Title: CREBZF, CREB/ATF bZIP transcription factor, Homo sapiens [Q9NS37]

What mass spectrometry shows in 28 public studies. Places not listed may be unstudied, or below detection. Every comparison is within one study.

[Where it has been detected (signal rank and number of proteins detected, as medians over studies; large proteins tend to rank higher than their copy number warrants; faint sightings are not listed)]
* SK-MEL-2 cells: rank 480 of 6600 (1 study)
* LP-1 cells: rank 740 of 8100 (1 study)
* OPM-2 cells: rank 800 of 8100 (1 study)
* AGS cells: rank 810 of 5200 (2 studies, 750 to 870)
* SEM cells: rank 1100 of 8100 (1 study)
* GAMG cells: rank 1200 of 7400 (1 study)
* HaCaT cells: rank 2800 of 8400 (1 study)
* skeletal muscle: rank 2700 of 5100 (1 study)
* 2-cell embryo: rank 3700 of 6100 (1 study)
* A549 cells: rank 4600 of 8700 (2 studies, 4100 to 5100)
* MCF7 cells: rank 4600 of 8300 (1 study)
* HCT116 cells: rank 5600 of 11000 (1 study)

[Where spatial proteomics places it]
* cytosol (UniProt gives nucleus): SGBS adipocytes

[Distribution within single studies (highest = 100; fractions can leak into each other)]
* haematopoietic and lymphoid cancer cell lines 100, bone cancer cell lines 75, pancreas cancer cell lines 53, autonomic ganglia cancer cell lines 45, down to biliary tract cancer cell lines 31
* MCF7 cells 100, HCC1937 cells 63, SK-BR-3 cells 53, HCC1954 cells 52, down to HCC70 cells 32
* SUM149PT cells 100, MCF7 cells 80, T47D cells 51, MDA-MB-157 cells 47, down to HCC38 cells 33
* adipocytes 100, white adipose tissue 55, stromal vascular fraction 11

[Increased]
* covalent PIN1 inhibitor CL71 vs DMSO — cultured human cells — 1.4× (n=2)
* MG132 vs DMSO in complete medium — human HEK293T cells — 2.7× (n=4)
* MG132 vs DMSO in cysteine-free medium — human HEK293T cells — 1.9× (n=4)
* iPSC 201B7 vs parental dermal fibroblasts — human induced pluripotent stem cells 201B7 vs human dermal fibroblasts HDF1388 in culture — 1.7× (n=3)
* 3 nM carfilzomib (16 h) vs DMSO — human OPM2 multiple myeloma cells — 1.6× (n=3)
* JNJ-64619178 plus indisulam (96 h) vs DMSO — human PSN1 pancreatic cancer cells — 1.8× (n=8)

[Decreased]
* bleomycin (60 ug/mL, 72 h) vs DMSO control — human A549 lung adenocarcinoma cells — quantified only in DMSO control (n=5)
* embryoid body differentiation vs undifferentiated stem cells — embryoid bodies differentiated from human HS980 embryonic stem cells vs human HS980 embryonic stem cells — 1.3× (n=3)
* hypoxia vs normoxia, both at pH 7.4 — human SW1222 colorectal cancer cells — 1.6× (n=3)

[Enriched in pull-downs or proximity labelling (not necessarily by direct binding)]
* proN6pA probe (100 µM) vs DMSO — probe-labelled protein enrichments from human HEK293T cells — 2.3× (n=4)

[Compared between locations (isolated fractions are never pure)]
* primary adipocytes vs stromal vascular fraction — Homo sapiens — 8.6× higher (n=7)
* nucleus vs cytosol, resting cells — Homo sapiens CD4+ T cells — 6.6× higher (n=3)
* whole adipose tissue vs stromal vascular fraction — Homo sapiens — 3.5× higher (n=7)

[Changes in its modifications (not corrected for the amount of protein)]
* K184 acetylation (Q9NS37): MS-275 (3 µM, 24 h) vs untreated — human HAP1 cells — 1.7× lower (n=3)
* K208 acetylation (Q9NS37): MS-275 (3 µM, 6 h) vs untreated — human HAP1 cells — 1.3× lower (n=3)
* K208 acetylation (Q9NS37): MS-275 (3 µM, 24 h) vs untreated — human HAP1 cells — 2.2× lower (n=3)
* K312 acetylation (Q9NS37): MS-275 (3 µM, 6 h) vs untreated — human HAP1 cells — 1.3× lower (n=3)
* K312 acetylation (Q9NS37): MS-275 (3 µM, 24 h) vs untreated — human HAP1 cells — 1.8× lower (n=3)
* S198 phosphorylation (Q9NS37): DYRK1A(WT)-SFB overexpression vs parental — human RPE-1 retinal pigment epithelial cells — 3.5× higher (n=4)
* S198 phosphorylation (Q9NS37): kinase-dead DYRK1A(K188R)-SFB vs wild-type DYRK1A-SFB overexpression — human RPE-1 retinal pigment epithelial cells — 2.8× lower (n=4)
* S50 phosphorylation (Q9NS37): Prostetin (250 nM, 1 h) vs DMSO, both stimulated with bFGF — human D425 medulloblastoma cells — 1.9× higher (n=3)
* S50 phosphorylation (Q9NS37): 10% serum (10 min) vs untreated — human HaCaT cells — 1.9× lower (n=4)
* S50 phosphorylation (Q9NS37): 4 days vs 0 min of differentiation — human pluripotent stem cells differentiating into cerebral organoids — 1.3× higher (n=4)
* T18 phosphorylation (Q9NS37): 10% serum (10 min) vs untreated — human ML-1 cells — 13× lower (n=4)